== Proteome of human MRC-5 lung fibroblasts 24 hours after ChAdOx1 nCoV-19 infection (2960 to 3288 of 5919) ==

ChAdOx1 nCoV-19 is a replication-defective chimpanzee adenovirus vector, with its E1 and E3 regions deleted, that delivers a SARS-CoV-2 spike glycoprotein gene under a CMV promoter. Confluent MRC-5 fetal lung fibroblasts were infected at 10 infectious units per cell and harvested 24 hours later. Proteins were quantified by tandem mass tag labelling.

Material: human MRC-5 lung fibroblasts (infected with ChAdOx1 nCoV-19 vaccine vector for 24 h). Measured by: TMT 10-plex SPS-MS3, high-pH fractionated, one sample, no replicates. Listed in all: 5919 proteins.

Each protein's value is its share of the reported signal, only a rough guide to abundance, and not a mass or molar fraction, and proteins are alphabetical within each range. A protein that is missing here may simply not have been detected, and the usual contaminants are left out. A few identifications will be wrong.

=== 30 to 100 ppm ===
gene	protein_id	name
AAGAB	Q6PD74	Alpha- and gamma-adaptin-binding protein p34
ABCD1	P33897	ATP-binding cassette sub-family D member 1
ABHD14B	Q96IU4	Putative protein-lysine deacylase ABHD14B
ACOT13	Q9NPJ3	Acyl-coenzyme A thioesterase 13
ACTR1B	P42025	Beta-centractin
ACVR1	Q04771	Activin receptor type-1
ACYP2	P14621	Acylphosphatase-2
ADO	Q96SZ5	2-aminoethanethiol dioxygenase
AFG2A	Q8NB90	ATPase family gene 2 protein homolog A
AKAP8L	Q9ULX6	A-kinase anchor protein 8-like
AKT1S1	Q96B36	Proline-rich AKT1 substrate 1
ANGPTL2	Q9UKU9	Angiopoietin-related protein 2
ANKS1A	Q92625	Ankyrin repeat and SAM domain-containing protein 1A
APP	P05067	Amyloid-beta precursor protein
ARGLU1	Q9NWB6	Arginine and glutamate-rich protein 1
ARIH2	O95376	E3 ubiquitin-protein ligase ARIH2
ARL6IP5	O75915	PRA1 family protein 3
ARL8A	Q96BM9	ADP-ribosylation factor-like protein 8A
ARMC8	Q8IUR7	Armadillo repeat-containing protein 8
ARMCX2	Q7L311	Armadillo repeat-containing X-linked protein 2
ARVCF	O00192	Splicing regulator ARVCF
ASDURF	L0R819	ASNSD1 upstream open reading frame protein
ASS1	P00966	Argininosuccinate synthase
ATP5F1D	P30049	ATP synthase F(1) complex subunit delta, mitochondrial
ATP6V1F	Q16864	V-type proton ATPase subunit F
ATP7A	Q04656	Copper-transporting ATPase 1
AUP1	Q9Y679	Lipid droplet-regulating VLDL assembly factor AUP1
BACC1	Q8IXM2	BPTF-associated chromatin complex component 1
BCCIP	Q9P287	BRCA2 and CDKN1A-interacting protein
BCL2L2	Q92843	Bcl-2-like protein 2
BIN3	Q9NQY0	Bridging integrator 3
BLMH	Q13867	Bleomycin hydrolase
BLTP3B	A0JNW5	Bridge-like lipid transfer protein family member 3B
BMS1	Q14692	Ribosome biogenesis protein BMS1 homolog
BRAP	Q7Z569	BRCA1-associated protein
BSDC1	Q9NW68	BSD domain-containing protein 1
BTN2A1	Q7KYR7	Butyrophilin subfamily 2 member A1
C12orf57	Q99622	Protein C10
C19orf53	Q9UNZ5	Leydig cell tumor 10 kDa protein homolog
CAMK1D	Q8IU85	Calcium/calmodulin-dependent protein kinase type 1D
CAMLG	P49069	Guided entry of tail-anchored proteins factor CAMLG
CCDC90B	Q9GZT6	Coiled-coil domain-containing protein 90B, mitochondrial
CDK12	Q9NYV4	Cyclin-dependent kinase 12
CFDP1	Q9UEE9	Craniofacial development protein 1
CHCHD4	Q8N4Q1	Mitochondrial intermembrane space import and assembly protein 40
CHD2	O14647	Chromodomain-helicase-DNA-binding protein 2
CHMP7	Q8WUX9	Charged multivesicular body protein 7
CISD2	Q8N5K1	CDGSH iron-sulfur domain-containing protein 2
CLU	P10909	Clusterin
COA3	Q9Y2R0	Cytochrome c oxidase assembly factor 3 homolog, mitochondrial
COL18A1	P39060	Collagen alpha-1(XVIII) chain
COL23A1	Q86Y22	Collagen alpha-1(XXIII) chain
COMMD3	Q9UBI1	COMM domain-containing protein 3
COMP	P49747	Cartilage oligomeric matrix protein
COPZ2	Q9P299	Coatomer subunit zeta-2
COX5A	P20674	Cytochrome c oxidase subunit 5A, mitochondrial
COX6B1	P14854	Cytochrome c oxidase subunit 6B1
COX6C	P09669	Cytochrome c oxidase subunit 6C
CRYL1	Q9Y2S2	Lambda-crystallin homolog
CSTF1	Q05048	Cleavage stimulation factor subunit 1
CTBP1	Q13363	C-terminal-binding protein 1
CYLD	Q9NQC7	Ubiquitin carboxyl-terminal hydrolase CYLD
DAB2IP	Q5VWQ8	Disabled homolog 2-interacting protein
DAZAP1	Q96EP5	DAZ-associated protein 1
DDB2	Q92466	DNA damage-binding protein 2
DDHD2	O94830	Triacylglycerol hydrolase DDHD2
DDRGK1	Q96HY6	DDRGK domain-containing protein 1
DDX39A	O00148	ATP-dependent RNA helicase DDX39A
DDX41	Q9UJV9	Probable ATP-dependent RNA helicase DDX41
DDX56	Q9NY93	Probable ATP-dependent RNA helicase DDX56
DENND10	Q8TCE6	DENN domain-containing protein 10
DENR	O43583	Density-regulated protein
DHCR7	Q9UBM7	7-dehydrocholesterol reductase
DIABLO	Q9NR28	Diablo IAP-binding mitochondrial protein
DNAJB14	Q8TBM8	DnaJ homolog subfamily B member 14
DNAJC21	Q5F1R6	DnaJ homolog subfamily C member 21
DNASE2	O00115	Deoxyribonuclease-2-alpha
DNTTIP2	Q5QJE6	Deoxynucleotidyltransferase terminal-interacting protein 2
DOHH	Q9BU89	Deoxyhypusine hydroxylase
DPYSL4	O14531	Dihydropyrimidinase-related protein 4
DSEL	Q8IZU8	Dermatan-sulfate epimerase-like protein
ECI1	P42126	Enoyl-CoA delta isomerase 1, mitochondrial
EEF1E1	O43324	Eukaryotic translation elongation factor 1 epsilon-1
EFNB1	P98172	Ephrin-B1
EIF1AD	Q8N9N8	Probable RNA-binding protein EIF1AD
EIF4E	P06730	Eukaryotic translation initiation factor 4E
ENDOD1	O94919	Endonuclease domain-containing 1 protein
EPS8L2	Q9H6S3	Epidermal growth factor receptor kinase substrate 8-like protein 2
ERI3	O43414	ERI1 exoribonuclease 3
EXOSC8	Q96B26	Exosome complex component RRP43
FADD	Q13158	FAS-associated death domain protein
FADS3	Q9Y5Q0	Fatty acid desaturase 3
FAM107B	Q9H098	Protein FAM107B
FAM162A	Q96A26	Protein FAM162A
FBXL2	Q9UKC9	F-box/LRR-repeat protein 2
FCHO2	Q0JRZ9	F-BAR domain only protein 2
FGGY	Q96C11	FGGY carbohydrate kinase domain-containing protein
FIBP	O43427	Acidic fibroblast growth factor intracellular-binding protein
FLAD1	Q8NFF5	FAD synthase
FNTA	P49354	Protein farnesyltransferase/geranylgeranyltransferase type-1 subunit alpha
FTH1	P02794	Ferritin heavy chain
FTSJ1	Q9UET6	tRNA (cytidine(32)/guanosine(34)-2'-O)-methyltransferase
FYTTD1	Q96QD9	UAP56-interacting factor
GADD45GIP1	Q8TAE8	Large ribosomal subunit protein mL64
GALNT10	Q86SR1	Polypeptide N-acetylgalactosaminyltransferase 10
GHITM	Q9H3K2	Growth hormone-inducible transmembrane protein
GLCE	O94923	D-glucuronyl C5-epimerase
GNA12	Q03113	Guanine nucleotide-binding protein subunit alpha-12
GNB2	P62879	Guanine nucleotide-binding protein G(I)/G(S)/G(T) subunit beta-2
GNG11	P61952	Guanine nucleotide-binding protein G(I)/G(S)/G(O) subunit gamma-11
GPAT4	Q86UL3	Glycerol-3-phosphate acyltransferase 4
GPCPD1	Q9NPB8	Glycerophosphocholine phosphodiesterase GPCPD1
GPR176	Q14439	G-protein coupled receptor 176
GPRC5A	Q8NFJ5	Retinoic acid-induced protein 3
GPX7	Q96SL4	Glutathione peroxidase 7
GSTT1	P30711	Glutathione S-transferase theta-1
GTF2E2	P29084	Transcription initiation factor IIE subunit beta
H1-0	P07305	Histone H1.0
H2AZ1	P0C0S5	Histone H2A.Z
HAT1	O14929	Histone acetyltransferase type B catalytic subunit
HDDC2	Q7Z4H3	5'-deoxynucleotidase HDDC2
HIF1AN	Q9NWT6	Hypoxia-inducible factor 1-alpha inhibitor
HINT2	Q9BX68	Adenosine 5'-monophosphoramidase HINT2
HMGN1	P05114	Non-histone chromosomal protein HMG-14
HMOX1	P09601	Heme oxygenase 1
HPF1	Q9NWY4	Histone PARylation factor 1
HS1BP3	Q53T59	HCLS1-binding protein 3
HSPB6	O14558	Heat shock protein beta-6
HSPB8	Q9UJY1	Heat shock protein beta-8
ICAM1	P05362	Intercellular adhesion molecule 1
IMPDH1	P20839	Inosine-5'-monophosphate dehydrogenase 1
INTS3	Q68E01	Integrator complex subunit 3
IPO8	O15397	Importin-8
IQGAP3	Q86VI3	Ras GTPase-activating-like protein IQGAP3
IRF3	Q14653	Interferon regulatory factor 3
IRF9	Q00978	Interferon regulatory factor 9
IRS1	P35568	Insulin receptor substrate 1
ISCU	Q9H1K1	Iron-sulfur cluster assembly enzyme ISCU
ITM2B	Q9Y287	Integral membrane protein 2B
KDSR	Q06136	3-ketodihydrosphingosine reductase
KRAS	P01116	GTPase KRas
LIPA	P38571	Lysosomal acid lipase/cholesteryl ester hydrolase
LMAN2L	Q9H0V9	VIP36-like protein
LPAR1	Q92633	Lysophosphatidic acid receptor 1
LPCAT3	Q6P1A2	Lysophospholipid acyltransferase 5
LSG1	Q9H089	Large subunit GTPase 1 homolog
LSM12	Q3MHD2	Protein LSM12
LSM8	O95777	U6 snRNA-associated Sm-like protein LSm8
LZTS1	Q9Y250	Leucine zipper putative tumor suppressor 1
MAGED1	Q9Y5V3	Melanoma-associated antigen D1
MAP3K7	O43318	Mitogen-activated protein kinase kinase kinase 7
MAP7D3	Q8IWC1	MAP7 domain-containing protein 3
MAPK8	P45983	Mitogen-activated protein kinase 8
MAPKAPK3	Q16644	MAP kinase-activated protein kinase 3
MASP1	P48740	Mannan-binding lectin serine protease 1
METTL26	Q96S19	Methyltransferase-like 26
MFF	Q9GZY8	Mitochondrial fission factor
MFN1	Q8IWA4	Mitofusin-1
MGAT2	Q10469	Alpha-1,6-mannosyl-glycoprotein 2-beta-N-acetylglucosaminyltransferase
MIA2	Q96PC5	Melanoma inhibitory activity protein 2
MIF	P14174	Macrophage migration inhibitory factor
MRPL38	Q96DV4	Large ribosomal subunit protein mL38
MRPL49	Q13405	Large ribosomal subunit protein mL49
MRPS12	O15235	Small ribosomal subunit protein uS12m
MRPS30	Q9NP92	Large ribosomal subunit protein mL65
MRPS35	P82673	Small ribosomal subunit protein mS35
MTR	Q99707	Methionine synthase
MVB12A	Q96EY5	Multivesicular body subunit 12A
NACC1	Q96RE7	Nucleus accumbens-associated protein 1
NCOA6	Q14686	Nuclear receptor coactivator 6
NDUFA2	O43678	NADH dehydrogenase [ubiquinone] 1 alpha subcomplex subunit 2
NDUFAF4	Q9P032	NADH dehydrogenase [ubiquinone] 1 alpha subcomplex assembly factor 4
NDUFS4	O43181	NADH dehydrogenase [ubiquinone] iron-sulfur protein 4, mitochondrial
NECAP1	Q8NC96	Adaptin ear-binding coat-associated protein 1
NELFE	P18615	Negative elongation factor E
NIF3L1	Q9GZT8	NIF3-like protein 1
NMI	Q13287	N-myc-interactor
NMNAT1	Q9HAN9	Nicotinamide/nicotinic acid mononucleotide adenylyltransferase 1
NRP1	O14786	Neuropilin-1
NT5C	Q8TCD5	5'(3')-deoxyribonucleotidase, cytosolic type
NT5DC1	Q5TFE4	5'-nucleotidase domain-containing protein 1
NTM	Q9P121	Neurotrimin
NTMT1	Q9BV86	N-terminal Xaa-Pro-Lys N-methyltransferase 1
NUDT2	P50583	Bis(5'-nucleosyl)-tetraphosphatase [asymmetrical]
NUP37	Q8NFH4	Nucleoporin Nup37
NUP62	P37198	Nuclear pore glycoprotein p62
OSMR	Q99650	Oncostatin-M-specific receptor subunit beta
P3H4	Q92791	Endoplasmic reticulum protein SC65
PAFAH1B3	Q15102	Platelet-activating factor acetylhydrolase IB subunit alpha1
PAK1IP1	Q9NWT1	p21-activated protein kinase-interacting protein 1
PAPOLA	P51003	Poly(A) polymerase alpha
PARG	Q86W56	Poly(ADP-ribose) glycohydrolase
PARP12	Q9H0J9	Protein mono-ADP-ribosyltransferase PARP12
PATL1	Q86TB9	Protein PAT1 homolog 1
PCDHGC3	Q9UN70	Protocadherin gamma-C3
PDCD10	Q9BUL8	Programmed cell death protein 10
PDCL	Q13371	Phosducin-like protein
PEX3	P56589	Peroxisomal biogenesis factor 3
PHACTR2	O75167	Phosphatase and actin regulator 2
PHAX	Q9H814	Phosphorylated adapter RNA export protein
PHF3	Q92576	PHD finger protein 3
PHF5A	Q7RTV0	PHD finger-like domain-containing protein 5A
PIGK	Q92643	GPI-anchor transamidase
PIGU	Q9H490	GPI-anchor transamidase component PIGU
PIP5K1A	Q99755	Phosphatidylinositol 4-phosphate 5-kinase type-1 alpha
PLCD3	Q8N3E9	1-phosphatidylinositol 4,5-bisphosphate phosphodiesterase delta-3
POGLUT2	Q6UW63	Protein O-glucosyltransferase 2
POLR1C	O15160	DNA-directed RNA polymerases I and III subunit RPAC1
POM121	Q96HA1	Nuclear envelope pore membrane protein POM 121
PPFIBP2	Q8ND30	Liprin-beta-2
PPM1F	P49593	Protein phosphatase 1F
PRCC	Q92733	Proline-rich protein PRCC
PRKCI	P41743	Protein kinase C iota type
PRMT3	O60678	Protein arginine N-methyltransferase 3
PSMD10	O75832	26S proteasome non-ATPase regulatory subunit 10
PSME3IP1	Q9GZU8	PSME3-interacting protein
PTDSS1	P48651	Phosphatidylserine synthase 1
PTGR3	Q8N4Q0	Prostaglandin reductase 3
PTPRG	P23470	Receptor-type tyrosine-protein phosphatase gamma
QRICH1	Q2TAL8	Transcriptional regulator QRICH1
RAB27A	P51159	Ras-related protein Rab-27A
RAB9A	P51151	Ras-related protein Rab-9A
RABEPK	Q7Z6M1	Rab9 effector protein with kelch motifs
RABGAP1L	Q5R372	Rab GTPase-activating protein 1-like
RAP2B	P61225	Ras-related protein Rap-2b
RAPGEF1	Q13905	Rap guanine nucleotide exchange factor 1
RASSF2	P50749	Ras association domain-containing protein 2
RB1	P06400	Retinoblastoma-associated protein
RB1CC1	Q8TDY2	RB1-inducible coiled-coil protein 1
RBFOX2	O43251	RNA binding protein fox-1 homolog 2
RBM12B	Q8IXT5	RNA-binding protein 12B
RBM15	Q96T37	RNA-binding protein 15
RBM34	P42696	RNA-binding protein 34
RBPJ	Q06330	Recombining binding protein suppressor of hairless
RHBDF1	Q96CC6	Inactive rhomboid protein 1
RHOBTB3	O94955	Rho-related BTB domain-containing protein 3
RIOK3	O14730	Serine/threonine-protein kinase RIO3
RNF123	Q5XPI4	E3 ubiquitin-protein ligase RNF123
RNF181	Q9P0P0	E3 ubiquitin-protein ligase RNF181
RPL37	P61927	Large ribosomal subunit protein eL37
RRP1B	Q14684	Ribosomal RNA processing protein 1 homolog B
SARS2	Q9NP81	Serine--tRNA ligase, mitochondrial
SASH1	O94885	SAM and SH3 domain-containing protein 1
SCAI	Q8N9R8	Protein SCAI
SCAMP1	O15126	Secretory carrier-associated membrane protein 1
SENP3	Q9H4L4	Sentrin-specific protease 3
SERINC3	Q13530	Serine incorporator 3
SGCB	Q16585	Beta-sarcoglycan
SHOC2	Q9UQ13	Leucine-rich repeat protein SHOC-2
SIN3B	O75182	Paired amphipathic helix protein Sin3b
SIPA1	Q96FS4	Signal-induced proliferation-associated protein 1
SLC25A11	Q02978	Mitochondrial 2-oxoglutarate/malate carrier protein
SLC25A22	Q9H936	Mitochondrial glutamate carrier 1
SLC39A14	Q15043	Metal cation symporter ZIP14
SLC7A1	P30825	High affinity cationic amino acid transporter 1
SLIRP	Q9GZT3	SRA stem-loop-interacting RNA-binding protein, mitochondrial
SMAP	O00193	Small acidic protein
SMARCE1	Q969G3	SWI/SNF-related matrix-associated actin-dependent regulator of chromatin subfamily E member 1
SMPD1	P17405	Sphingomyelin phosphodiesterase
SNAPIN	O95295	SNARE-associated protein Snapin
SNF8	Q96H20	Vacuolar-sorting protein SNF8
SNRPG	P62308	Small nuclear ribonucleoprotein G
SNW1	Q13573	SNW domain-containing protein 1
SNX14	Q9Y5W7	Sorting nexin-14
SNX33	Q8WV41	Sorting nexin-33
SOAT1	P35610	Sterol O-acyltransferase 1
SRSF2	Q01130	Serine/arginine-rich splicing factor 2
SRSF5	Q13243	Serine/arginine-rich splicing factor 5
STX16	O14662	Syntaxin-16
SUMF1	Q8NBK3	Formylglycine-generating enzyme
SYNM	O15061	Synemin
TAPBP	O15533	Tapasin
TAPT1	Q6NXT6	Transmembrane anterior posterior transformation protein 1 homolog
TASOR	Q9UK61	Protein TASOR
TBCEL	Q5QJ74	Tubulin-specific chaperone cofactor E-like protein
TBK1	Q9UHD2	Serine/threonine-protein kinase TBK1
TBL1XR1	Q9BZK7	F-box-like/WD repeat-containing protein TBL1XR1
TBL3	Q12788	Transducin beta-like protein 3
TECPR2	O15040	Tectonin beta-propeller repeat-containing protein 2
TFPI	P10646	Tissue factor pathway inhibitor
THADA	Q6YHU6	tRNA (32-2'-O)-methyltransferase regulator THADA
THOC3	Q96J01	THO complex subunit 3
THOC6	Q86W42	THO complex subunit 6
TMCO1	Q9UM00	Calcium load-activated calcium channel
TMCO3	Q6UWJ1	Transmembrane and coiled-coil domain-containing protein 3
TMEM131	Q92545	Transmembrane protein 131
TMEM65	Q6PI78	Transmembrane protein 65
TMEM87B	Q96K49	Transmembrane protein 87B
TMEM9B	Q9NQ34	Transmembrane protein 9B
TNIK	Q9UKE5	TRAF2 and NCK-interacting protein kinase
TOLLIP	Q9H0E2	Toll-interacting protein
TOX4	O94842	TOX high mobility group box family member 4
TRA2B	P62995	Transformer-2 protein homolog beta
TRADD	Q15628	Tumor necrosis factor receptor type 1-associated DEATH domain protein
TRIP13	Q15645	Pachytene checkpoint protein 2 homolog
TRMT5	Q32P41	tRNA (guanine(37)-N(1))-methyltransferase
TTC13	Q8NBP0	Tetratricopeptide repeat protein 13
TTC27	Q6P3X3	Tetratricopeptide repeat protein 27
TTC39C	Q8N584	Tetratricopeptide repeat protein 39C
TXNIP	Q9H3M7	Thioredoxin-interacting protein
TXNL4A	P83876	Thioredoxin-like protein 4A
UAP1L1	Q3KQV9	UDP-N-acetylhexosamine pyrophosphorylase-like protein 1
UBE2L6	O14933	Ubiquitin/ISG15-conjugating enzyme E2 L6
UFSP2	Q9NUQ7	Ufm1-specific protease 2
UQCRQ	O14949	Cytochrome b-c1 complex subunit 8
USP16	Q9Y5T5	Ubiquitin carboxyl-terminal hydrolase 16
USP19	O94966	Ubiquitin carboxyl-terminal hydrolase 19
UTP11	Q9Y3A2	Probable U3 small nucleolar RNA-associated protein 11
UTP25	Q68CQ4	U3 small nucleolar RNA-associated protein 25 homolog
VKORC1	Q9BQB6	Vitamin K epoxide reductase complex subunit 1
VPS25	Q9BRG1	Vacuolar protein-sorting-associated protein 25
VPS26B	Q4G0F5	Vacuolar protein sorting-associated protein 26B
VWA8	A3KMH1	von Willebrand factor A domain-containing protein 8
WDR12	Q9GZL7	Ribosome biogenesis protein WDR12
WDR45	Q9Y484	WD repeat domain phosphoinositide-interacting protein 4
WDR5	P61964	WD repeat-containing protein 5
XPNPEP3	Q9NQH7	Xaa-Pro aminopeptidase 3
XPR1	Q9UBH6	Solute carrier family 53 member 1
YIF1A	O95070	Protein YIF1A
YIPF5	Q969M3	Protein YIPF5
YTHDC2	Q9H6S0	3'-5' RNA helicase YTHDC2
YTHDF2	Q9Y5A9	YTH domain-containing family protein 2
ZMAT2	Q96NC0	Zinc finger matrin-type protein 2
ZMIZ1	Q9ULJ6	Zinc finger MIZ domain-containing protein 1
ZNF318	Q5VUA4	Zinc finger protein 318
ZNF326	Q5BKZ1	DBIRD complex subunit ZNF326
ZNF346	Q9UL40	Zinc finger protein 346
ZNF609	O15014	Zinc finger protein 609
ZNF614	Q8N883	Zinc finger protein 614